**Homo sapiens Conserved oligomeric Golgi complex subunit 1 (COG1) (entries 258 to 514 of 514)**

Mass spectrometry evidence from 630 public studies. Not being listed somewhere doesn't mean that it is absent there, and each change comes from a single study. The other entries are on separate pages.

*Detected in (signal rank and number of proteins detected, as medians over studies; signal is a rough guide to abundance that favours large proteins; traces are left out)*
* brain endothelial cells [#3600 of 8500 (1 study)]
* skin fibroblasts [#2800 of 5000 (4 studies, 1200 to 6100)]
* UPMM3 cells [#2200 of 3200 (1 study)]
* U937 cells [#3100 of 6400 (3 studies, 2800 to 3600)]
* CHME3 cells [#2400 of 3800 (1 study)]
* coronary artery smooth muscle cells [#2400 of 3800 (1 study)]
* H441 cells [#3500 of 7700 (2 studies, 3300 to 3700)]
* iPSC-derived cardioids [#2700 of 4600 (1 study)]
* skull bone marrow [#2600 of 4300 (1 study)]
* lung endothelial cells [#3700 of 8500 (1 study)]
* bone marrow mesenchymal stromal cells [#3100 of 5800 (1 study)]
* granulosa cells [#2900 of 5200 (2 studies, 2000 to 3700)]
* kidney endothelial cells [#3700 of 8500 (1 study)]
* A375 cells [#3100 of 6000 (11 studies, middle half 2800 to 3500)]
* Caco-2 cells (Homo sapiens with Severe acute respiratory syndrome coronavirus 2) [#2900 of 5200 (3 studies, 2100 to 3000)]
* keratinocytes [#2600 of 4200 (4 studies, 2100 to 2800)]
* K562 cells [#3400 of 7000 (15 studies, middle half 3000 to 4200)]
* peripheral blood mononuclear cells [#3200 of 6300 (3 studies, 2400 to 4400)]
* THP-1 macrophages [#3000 of 5600 (3 studies, 1000 to 3900)]
* SCC13 cells [#2700 of 4400 (1 study)]
* SKOV3-IP1 cells [#3200 of 6300 (1 study)]
* differentiated neural progenitor cells [#3100 of 5900 (1 study)]
* induced pluripotent stem cells [#3600 of 7800 (12 studies, middle half 2700 to 4400)]
* T24 cells [#3600 of 7700 (2 studies, 2900 to 4400)]
* HFF-1 cells [#3500 of 7200 (2 studies, 2600 to 4400)]
* ovarian tumor [#3500 of 7300 (3 studies, 3000 to 4700)]
* hepatic stellate cells [#3300 of 6400 (1 study)]
* MKL-1 cells (Homo sapiens with Merkel cell polyomavirus) [#2600 of 3900 (1 study)]
* LX-2 cells [#3600 of 7300 (2 studies, 2900 to 4200)]
* cancer-associated fibroblasts [#3400 of 6700 (2 studies, 2800 to 4100)]
* AGS cells [#3300 of 6400 (2 studies, 2800 to 3900)]
* N/TERT keratinocytes [#2900 of 4700 (1 study)]
* umbilical vein endothelial cells [#3300 of 6200 (2 studies, 2500 to 4000)]
* SW480 cells [#3500 of 6900 (7 studies, 2600 to 4500)]
* Ewing sarcoma cells [#3600 of 7300 (1 study)]
* U2OS cells [#3500 of 7000 (10 studies, middle half 3000 to 3900)]
* DLD-1 cells [#3400 of 6600 (5 studies, 1800 to 5100)]
* cancer cell lines [#3500 of 6900 (2 studies, 3200 to 3900)]
* SH-SY5Y cells [#3700 of 7500 (11 studies, middle half 3400 to 4000)]
* PEO1 cells [#3400 of 6300 (1 study)]
* HCCLM3 cells [#3200 of 5800 (1 study)]
* GAMG cells [#3600 of 7000 (2 studies, 3500 to 3700)]
* lymphoma cell lines [#4100 of 9100 (1 study)]
* LS174T cells [#3300 of 6000 (1 study)]
* ovarian carcinoma [#2800 of 4400 (1 study)]
* gastric cancer cell lines [#3700 of 7500 (1 study)]
* HepAD38 cells [#2800 of 4400 (1 study)]
* stem cell-derived cerebral organoids [#3200 of 5600 (1 study)]
* SNU-423 cells [#3500 of 6600 (1 study)]
* pericytes (Homo sapiens with Human immunodeficiency virus 1 with Severe acute respiratory syndrome coronavirus 2) [#3500 of 6500 (1 study)]
* trophoblast stem cells [#3100 of 5200 (2 studies, 2600 to 3700)]
* QBI-293 cells [#3600 of 7000 (1 study)]
* A549 cells (Homo sapiens with Human adenovirus C serotype 5) [#3200 of 5600 (1 study)]
* BT40 cells [#2900 of 4600 (1 study)]
* monocyte-derived macrophages [#3300 of 5700 (4 studies, 100 to 3600)]
* HEK293 cells [#3700 of 7100 (24 studies, middle half 2800 to 4500)]
* cultured cancer cells [#4000 of 8300 (1 study)]
* hepatocytes [#3100 of 5200 (2 studies, 2900 to 3300)]
* jejunal mucosa [#3500 of 6400 (1 study)]
* THP-1 cells [#3400 of 6000 (9 studies, middle half 2800 to 3500)]
* hESC-derived organoids [#3700 of 7200 (1 study)]
* induced neurons [#3800 of 7600 (3 studies, 1700 to 4000)]
* liver sinusoidal endothelial cells [#3600 of 6800 (1 study)]
* PLB-985 cells [#3400 of 5900 (1 study)]
* SK-OV-3 cells [#3000 of 4800 (1 study)]
* liver metastasis [#3700 of 7000 (1 study)]
* bronchial epithelial cells [#3200 of 5500 (1 study)]
* OCI-AML2 cells [#2900 of 4400 (1 study)]
* limbal epithelial stem cells [#2800 of 4100 (1 study)]
* CD4+ T cells [#3900 of 7700 (2 studies, 3200 to 4500)]
* CD34+ hematopoietic stem/progenitor cells [#3700 of 7000 (1 study)]
* low-grade serous ovarian carcinoma cell lines [#3300 of 5500 (1 study)]
* HPAF-II cells [#3100 of 4900 (1 study)]
* LM3 cells [#3200 of 5300 (1 study)]
* HMC3 cells [#4000 of 8200 (1 study)]
* lung adenocarcinoma cells [#3700 of 7100 (2 studies, 2900 to 4600)]
* bronchial epithelial cells (Homo sapiens with Severe acute respiratory syndrome-related coronavirus) [#3300 of 5400 (1 study)]
* A549 cells [#3700 of 7100 (18 studies, middle half 3200 to 4100)]
* pericytes (Homo sapiens with Severe acute respiratory syndrome coronavirus 2) [#3600 of 6500 (1 study)]
* iPSC-derived astrocytes [#3700 of 6900 (3 studies, 2300 to 4000)]
* EGI-1 cells [#3400 of 5800 (1 study)]
* pelvis [#3300 of 5400 (1 study)]
* liver spheroids [#3500 of 5900 (1 study)]
* pluripotent stem cells [#3400 of 5600 (1 study)]
* Hep3B2.1-7 cells [#3600 of 6600 (1 study)]
* ML-2 cells [#3400 of 5800 (1 study)]
* MEG-01 cells [#3900 of 7400 (1 study)]
* HPAC cells [#3500 of 6100 (1 study)]
* UM-UC-3 cells [#3300 of 5200 (1 study)]
* transplanted colon organoids [#3100 of 4700 (1 study)]
* jejunal enteroids [#3700 of 6700 (1 study)]
* astrocytes [#3400 of 5600 (1 study)]
* Flp-In 293 cells [#4000 of 7700 (1 study)]
* RPMI-8226 cells [#3600 of 6200 (2 studies, 3300 to 3900)]
* dental pulp stem cells [#3000 of 4400 (1 study)]
* cortical organoids [#3400 of 5400 (2 studies, 2900 to 3800)]
* MOLT-4 cells [#3400 of 5600 (2 studies, 3200 to 3700)]
* Burkitt lymphoma tumor [#3200 of 4900 (1 study)]
* OVCAR-3 cells [#4300 of 8700 (2 studies, 4200 to 4400)]
* sperm [#3300 of 5000 (3 studies, 1600 to 3700)]
* Kasumi-1 cells [#3300 of 5200 (2 studies, 2800 to 3800)]
* Jurkat cells [#3800 of 6800 (11 studies, middle half 3300 to 4600)]
* A2780 cells [#4000 of 7600 (2 studies, 4000 to 4100)]
* brain organoids (Homo sapiens with Oropouche virus) [#3400 of 5200 (1 study)]
* U1 cells (Homo sapiens with Human immunodeficiency virus 1) [#3700 of 6400 (1 study)]
* synovial fibroblasts [#3600 of 6000 (1 study)]
* bile duct [#3200 of 4600 (1 study)]
* iPSC-derived myoblasts [#3600 of 5700 (1 study)]
* HEL92.1.7 cells [#3600 of 5800 (1 study)]
* kidney tubules [#3300 of 5000 (1 study)]
* HPNE cells [#3300 of 4900 (1 study)]
* AMO-1 cells [#3400 of 5300 (1 study)]
* blastocyst [#3600 of 5800 (1 study)]
* MV4-11 cells [#4100 of 7400 (3 studies, 3500 to 4600)]
* bronchial epithelial cells (Homo sapiens with Severe acute respiratory syndrome coronavirus 2) [#3500 of 5400 (1 study)]
* iPSC-derived macrophages [#4000 of 7200 (2 studies, 3400 to 4700)]
* HEK293 Flp-In cells [#4400 of 8400 (1 study)]
* PANC-1 cells [#4200 of 7800 (3 studies, 2600 to 5300)]
* vertebra [#3600 of 5700 (1 study)]
* HAP1 cells [#4000 of 7100 (9 studies, middle half 2900 to 4500)]
* SKM-1 cells [#3700 of 6000 (1 study)]
* craniopharyngioma [#3500 of 5300 (1 study)]
* MOLM-13 cells [#3700 of 5800 (3 studies, 1000 to 3900)]
* LP-1 cells [#4400 of 8100 (1 study)]
* MM.1S cells [#3700 of 5900 (5 studies, 2800 to 3900)]
* BE(2)-C cells [#4200 of 7400 (1 study)]
* liver [#3600 of 5400 (3 studies, 3300 to 3600)]
* iPSC-derived cardiomyocytes [#4000 of 6500 (3 studies, 3600 to 4000)]
* H1299 cells [#4300 of 7500 (2 studies, 4000 to 4500)]
* SIG-M5 cells [#3800 of 5800 (1 study)]
* SD-1 cells [#3700 of 5700 (1 study)]
* PL-21 cells [#3700 of 5700 (1 study)]
* mobilized peripheral blood CD34+ cells [#4500 of 8300 (1 study)]
* HCT-15 cells [#3700 of 5400 (1 study)]
* OPM-2 cells [#4500 of 8100 (1 study)]
* astrocytes (Homo sapiens with Severe acute respiratory syndrome coronavirus 2) [#3800 of 5600 (1 study)]
* A431 cells [#4500 of 8000 (2 studies, 4400 to 4700)]
* astrocytes (Homo sapiens with Human immunodeficiency virus 1 with Severe acute respiratory syndrome coronavirus 2) [#3800 of 5600 (1 study)]
* SK-MEL-147 cells [#4500 of 8000 (1 study)]
* microglia [#4300 of 7200 (1 study)]
* T-REx-293 cells [#4300 of 7100 (2 studies, 3300 to 5300)]
* iPSC-derived microglia [#4200 of 6700 (2 studies, 3600 to 4800)]
* telencephalic organoids [#4000 of 5900 (1 study)]
* MFM223 and MDA-MB-231 cells [#4300 of 6900 (1 study)]
* RS4;11 cells [#4000 of 5800 (1 study)]
* NB4 cells [#4000 of 6000 (1 study)]
* KG-1 cells [#4100 of 6000 (1 study)]
* ME-1 cells [#4000 of 5800 (1 study)]
* SET-2 cells [#4000 of 5900 (1 study)]
* leukemic stem/progenitor cells [#4600 of 7800 (1 study)]
* MM6 cells [#4000 of 5900 (1 study)]
* OV231 cells [#4500 of 7200 (1 study)]
* iPSC-derived midbrain dopaminergic neurons [#4400 of 6800 (2 studies, 3800 to 5000)]
* T-ALL cells [#4600 of 7500 (1 study)]
* metastatic pancreatic ductal adenocarcinoma tumor [#4500 of 7000 (1 study)]
* SEM cells [#4900 of 8100 (1 study)]
* BLM cells [#4900 of 7700 (1 study)]
* white matter [#4700 of 6900 (1 study)]
* KCNR cells [#5600 of 8700 (1 study)]
* MAST109 cells [#5700 of 8700 (1 study)]
* Mast97 cells [#5900 of 8700 (1 study)]

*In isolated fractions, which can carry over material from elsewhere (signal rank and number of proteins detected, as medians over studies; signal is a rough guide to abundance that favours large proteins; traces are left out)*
* SHEP21N cells, membranes [#760 of 3200 (1 study)]
* fibroblasts, organelles (Homo sapiens with Murine respirovirus) [#1200 of 6700 (1 study)]
* fibroblasts, cytosol [#1200 of 6100 (1 study)]
* fibroblasts, cytosol (Homo sapiens with Murine respirovirus) [#1200 of 5900 (1 study)]
* fibroblasts, organelles [#1300 of 6700 (1 study)]
* plasma cells, cell surface [#940 of 3500 (1 study)]
* Huh7 cells, cytoplasm [#1300 of 5700 (1 study)]

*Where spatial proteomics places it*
* cytosol (UniProt gives Golgi) [NCI-H1568 cells, SGBS preadipocytes]
* cytosol, including cytoskeleton (UniProt gives Golgi) [HCC827 cells]
* golgi apparatus [HEK293 cells]

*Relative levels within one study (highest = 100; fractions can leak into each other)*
* HCC1419 cells 100, MCF7 cells 87, T47D cells 83, HCC38 cells 72, down to SUM149PT cells 53
* SK-MEL-3 cells 100, A375 cells 92, G-361 cells 88, RPMI-7951 cells 74, down to SH-4 cells 50
* SK-N-AS cells 100, CAL-33 cells 69, HEK293T cells 54, Jurkat cells 43
* HepG2 cells 100, PLC/PRF/5 cells 99, SNU-387 cells 93, SNU-182 cells 79, down to HLE cells 35
* MCF7 cells 100, SK-MEL-147 cells 49, A431 cells 48, LPS141 cells 41, down to NCI-H1975 cells 22
* AsPC-1 cells 100, SW1990 cells 77, Panc 10.05 cells 54, PANC-1 cells 52, down to HPAC cells 29
* HepG2 cells 100, PLC/PRF/5 cells 99, SNU-387 cells 91, SNU-182 cells 78, down to HLE cells 35
* fractions of MDA-MB-231 cells: small extracellular vesicles 100, large extracellular vesicles 48, motile vesicles 43, blebbisomes 43

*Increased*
* dBET6-resistant vs parental [human A1847 ovarian cancer cells]: 2x (n=4)
* EBV infection (14 days) vs uninfected [primary B cells isolated from human peripheral blood and cultured]: 1.4x (n=3)
* triple-negative breast tumor vs matched adjacent non-tumor tissue [surgically resected breast tissue from patients with triple-negative breast cancer]: 1.9x (n=9)
* cortical organoids (IDMA medium) vs undifferentiated iPSCs [10-week cortical organoids differentiated from human induced pluripotent stem cells vs human induced pluripotent stem cells (UCLiOO017-A-1 line)]: 1.9x (n=3)
* cortical organoids (BrainPhys medium) vs undifferentiated iPSCs [10-week cortical organoids differentiated from human induced pluripotent stem cells vs human induced pluripotent stem cells (UCLiOO017-A-1 line)]: 1.6x (n=3)
* induced hepatocytes vs iPSCs, both control [induced hepatocytes differentiated from human iPSCs in culture vs human induced pluripotent stem cells]: 1.6x (n=5)
* day 2 vs day 0 of neuronal differentiation [H9 human embryonic stem cells differentiating into induced neurons by NGN2 induction]: 1.3x (n=2)
* day 8 vs day 0 of neuronal differentiation [H9 human embryonic stem cells differentiating into induced neurons by NGN2 induction]: 1.4x (n=2)
* day 10 vs day 0 of neuronal differentiation [H9 human embryonic stem cells differentiating into induced neurons by NGN2 induction]: 1.4x (n=2)
* day 12 vs day 0 of neuronal differentiation [H9 human embryonic stem cells differentiating into induced neurons by NGN2 induction]: 1.3x (n=2)
* ATG12 knockout vs wild type [human H9 embryonic stem cell-derived induced neurons at day 20 of differentiation]: 1.3x (n=4)
* day 14 of neuronal induction vs undifferentiated iPSCs [human iPSC-derived cells carrying doxycycline-inducible NGN2, cultured feeder-free]: 1.5x (n=3)
* iPSC-derived endothelial cells (day 21) vs undifferentiated iPSCs [human iPSC-derived endothelial cells vs human induced pluripotent stem cells]: 1.8x (n=3)
* day 17 of differentiation vs day 0 [human induced pluripotent stem cells differentiated into keratinocytes in culture]: 1.6x (n=5)
* day 7 of differentiation vs day 0 iPSCs [human Ff-I01 iPSCs differentiated into hepatocyte-like cells in 2D culture]: 1.6x (n=3)
* day 9 of differentiation vs day 0 iPSCs [human Ff-I01 iPSCs differentiated into hepatocyte-like cells in 2D culture]: 1.4x (n=3)
* day 11 of differentiation vs day 0 iPSCs [human Ff-I01 iPSCs differentiated into hepatocyte-like cells in 2D culture]: 1.7x (n=3)
* day 13 of differentiation vs day 0 iPSCs [human Ff-I01 iPSCs differentiated into hepatocyte-like cells in 2D culture]: 2.3x (n=3); this study has 2 more such comparisons
* differentiation day 4 (96 h) vs proliferating myoblasts (day -1) [immortalized human KM155C25 skeletal muscle satellite cells]: 1.4x (n=3)
* hepatocellular carcinoma tumor vs adjacent non-tumor tissue [liver tissue from patients with hepatocellular carcinoma]: 3.2x (n=124)
* LNCaP prostate cancer cells vs benign RWPE-1 cells, both in MEM [human LNCaP prostate cancer cells vs human RWPE-1 benign prostate epithelial cells]: 1.6x (n=3)
* TGF-β1 (10 days) vs untreated [human MCF10A cells]: 1.4x (n=2)
* radioresistant vs parental (radiosensitive) [human MDA-MB-231 triple-negative breast cancer cells]: 1.9x (n=3)
* JWJ-01-306 (5 days) vs DMSO [human pancreatic ductal adenocarcinoma cells]: 1.7x (n=3)
* sotorasib plus JWJ-01-306 vs sotorasib alone (5 days) [human pancreatic ductal adenocarcinoma cells]: 1.6x (n=3)
* day 59 duct-like organoids vs day 13 pancreatic progenitors [pancreatic cells differentiated in vitro from human embryonic stem cell line HUES8]: 1.4x (n=3)
* 10 µM TBBPA vs DMSO (8 days) [in vitro differentiated human SGBS adipocytes]: 1.9x (n=4)
* 10 µM TCBPA vs DMSO (8 days) [in vitro differentiated human SGBS adipocytes]: 1.5x (n=4)
* VZV infection (48 h) vs uninfected [human SK-N-BE2 neuroblastoma cells]: 1.7x (n=12)

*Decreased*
* SARS-CoV-2 infection vs mock [primary human brain astrocytes cultured from healthy cortical tissue]: 1.3x (n=3)
* HIV-1 and SARS-CoV-2 co-infection vs mock [primary human brain astrocytes cultured from healthy cortical tissue]: 1.4x (n=3)
* STIL vs FOXJ1-negative epithelium [laser-microdissected epithelial cells from human fallopian tube lesions and high-grade serous carcinoma]: 1.6x (n=8)
* narciclasine (24 h) vs DMSO [human HMC3 microglial cells]: 1.7x (n=3)
* day 21 of neuronal differentiation vs undifferentiated iPSCs [human KOLF2.1J iPSCs differentiated into neurons in culture]: 1.6x (n=5)
* day 28 of neuronal differentiation vs undifferentiated iPSCs [human KOLF2.1J iPSCs differentiated into neurons in culture]: 1.8x (n=5)
* day 5 vs day 0 of doxycycline-induced NGN3 differentiation [human NGN3-inducible iPSC-derived neurons (NGN3m line) differentiated in culture]: quantified only in Day 0 (n=3)
* day 5 vs day 3 of doxycycline-induced NGN3 differentiation [human NGN3-inducible iPSC-derived neurons (NGN3m line) differentiated in culture]: quantified only in Day 3 (n=3)
* CPYPP (10 µM, 24 h) vs untreated [human MDA-MB-435 cells]: quantified only in control (n=2)
* 32 °C vs 37 °C in CPSF6 knockdown cells [human U-2 OS osteosarcoma cells]: quantified only in CPSF6 KD 37 °C (n=4)

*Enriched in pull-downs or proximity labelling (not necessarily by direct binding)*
* HA-SARS-CoV-2 NSP6 pull-down vs control pull-down [anti-HA pull-downs from human A549 cells expressing HA-tagged viral proteins]: quantified only in SARS2 NSP6 (n=4)
* V5-MX2 pull-down vs V5-EGFP pull-down, both after IFNα [anti-V5 pull-downs from human A549 cells expressing doxycycline-induced V5-tagged proteins]: quantified only in MX2 IFN (n=3)
* p62 pull-down vs IgG control, untreated cells [anti-p62 immunoprecipitates from human A549 cells vs IgG control immunoprecipitates from human A549 cells]: 6.9x (n=4)
* 3xFLAG-AMBRA1 pull-down vs 3xFLAG alone [anti-FLAG pull-downs from human BT-12 atypical teratoid rhabdoid tumor cells]: quantified only in BT12 AMBRA1 (n=5)
* 3xFLAG-AMBRA1 pull-down vs 3xFLAG alone, both with pevonedistat [anti-FLAG pull-downs from human BT-16 atypical teratoid rhabdoid tumor cells]: quantified only in BT16 AMBRA1 inhibitor (n=5)
* TurboID-KCNK3 pull-down vs YFP or empty-vector control [streptavidin pull-downs of biotinylated proteins from human cells expressing TurboID constructs]: quantified only in TurboID-KCNK3 (n=4)
* biotin labeling vs no biotin, both after bafilomycin A1 pretreatment [streptavidin pull-downs from human cells expressing miniTurbo-OPTN-GFP]: 4.7x (n=4)
* wild-type Sec61b pull-down vs control pull-down [Sec61b pull-downs from human HEK293 cells]: quantified only in Sec61b WT (n=2)
* wild-type Sec61b pull-down with ER stress-inducing drug vs control pull-down [Sec61b pull-downs from human HEK293 cells]: quantified only in Sec61b WT + drug (n=2)
* HA-miniTurboID-DPP9 S730A pull-down vs cells without bait, both with thapsigargin [streptavidin pull-downs of biotinylated proteins from human HEK293 DPP9 knockout Flp-In T-REx cells]: quantified only in mTB-DPP9 S730A bait (n=2)
* TwinStrep-AMPK alpha1 pull-down vs vector control pull-down [Strep affinity pull-downs from human HEK293T cells]: 5.4x (n=3)
* mEGFP-SEC22B pull-down vs mEGFP alone pull-down [GFP-Trap pull-downs from lentivirally transduced human HUVECs]: 12x (n=3)
* Kv1.3-TurboID fusion pull-down vs non-TurboID control pull-down [streptavidin pull-downs of biotinylated proteins from human Jurkat T cells]: quantified only in Kv1.3-TurboID (n=3)
* GFP-TSPN6 pull-down vs GFP alone [anti-GFP pull-downs from human MCF-7 cells overexpressing GFP-tagged proteins vs anti-GFP pull-downs from human MCF-7 cells overexpressing GFP]: 11x (n=4)
* Flag-UBL3 pull-down vs Flag empty vector [anti-FLAG pull-downs from human MDA-MB-231 cells]: quantified only in Flag-UBL3 (n=3)
* Flag-UBL3 pull-down vs Flag-UBL3 C113/114A mutant pull-down [anti-FLAG pull-downs from human MDA-MB-231 cells]: quantified only in Flag-UBL3 (n=3)
* IFNAR1-TurboID vs Lyn11-GFP-TurboID, no IFN-α2 [streptavidin pull-downs of biotinylated proteins from human MRC-5/hTERT lung fibroblasts expressing TurboID fusions]: quantified only in IFNAR1 0 min (n=2)
* IFNAR1-TurboID vs Lyn11-GFP-TurboID, both with IFN-α2 for 60 min [streptavidin pull-downs of biotinylated proteins from human MRC-5/hTERT lung fibroblasts expressing TurboID fusions]: 37x (n=3)
* IFNAR2-TurboID vs Lyn11-GFP-TurboID, no IFN-α2 [streptavidin pull-downs of biotinylated proteins from human MRC-5/hTERT lung fibroblasts expressing TurboID fusions]: quantified only in IFNAR2 0 min (n=3)
* IFNAR2-TurboID vs Lyn11-GFP-TurboID, both with IFN-α2 for 60 min [streptavidin pull-downs of biotinylated proteins from human MRC-5/hTERT lung fibroblasts expressing TurboID fusions]: 34x (n=3)
* TurboID-CSN5 with biotin vs without biotin [streptavidin pull-downs from human RPMI8226 cells expressing TurboID-CSN5]: 2.9x (n=3)
* Rab3b-APEX2 pull-down vs NES-APEX2 pull-down [streptavidin pull-downs of biotinylated proteins from human umbilical vein endothelial cells (HUVEC)]: 2.1x (n=3)

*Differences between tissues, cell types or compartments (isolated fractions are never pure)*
* MAIT cells vs non-MAIT CD3+ T cells [FACS-sorted T cell populations from peripheral blood of healthy adult volunteers]: quantified only in MAIT cells (n=3)
* fibroblastic foci vs IPF alveoli [laser-capture microdissected formalin-fixed lung tissue from humans]: 81x lower (n=12)
* fibroblasts vs iPSCs [Homo sapiens]: 1.3x higher (n=3)
* foreskin fibroblasts vs HS980 embryonic stem cells [Homo sapiens]: 1.4x higher (n=3)
* nuclear fraction vs cytoplasmic fraction [Homo sapiens HEK293F cells]: 4.3x higher (n=4)
* HepG2 cells vs PH5CH hepatocytes [Homo sapiens]: 1.8x higher (n=3)
* HLE cells vs PH5CH hepatocytes [Homo sapiens]: 1.5x lower (n=3)
* MoVes vs small EVs [extracellular vesicles from human MDA-MB-231 breast cancer cells]: 2.2x lower (n=3)

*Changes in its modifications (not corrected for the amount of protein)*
* S459 phosphorylation (Q8WTW3): MRTX1257 (72 h) vs DMSO [human NCI-H358 lung cancer cells]: 1.5x lower (n=4)
* S459 phosphorylation (Q8WTW3): cisplatin for 24 h vs untreated, V5-CT45 cells [human OVCAR5 ovarian cancer cells]: 1.7x lower (n=4)
* S548 phosphorylation (Q8WTW3): SARS-CoV-2 infection (24 h) vs mock [human A549-ACE2 cells]: 4.1x higher (n=3)
* S548 phosphorylation (Q8WTW3): MRTX1257 (24 h) vs DMSO [human NCI-H358 lung cancer cells]: 1.3x lower (n=4)
* S7 phosphorylation (Q8WTW3): USP7 inhibitor (4 h) vs untreated [human retinal pigment epithelial cells]: 1.7x higher (n=2)
* S7 phosphorylation (Q8WTW3): LB-100 (4 µM, 12 h) vs untreated [human SW-480 colorectal adenocarcinoma cells]: 1.9x higher (n=4)
* S959 phosphorylation (Q8WTW3): USP7 inhibitor (2 h) vs untreated [human retinal pigment epithelial cells]: 1.5x higher (n=3)
* S959 phosphorylation (Q8WTW3): okadaic acid vs untreated [human retinal pigment epithelial cells]: 2.8x higher (n=3)
* T964 phosphorylation (Q8WTW3): CRP-XL (10 µg/ml, 5 min) vs resting [washed blood platelets from healthy adult volunteers]: 3.9x higher (n=5)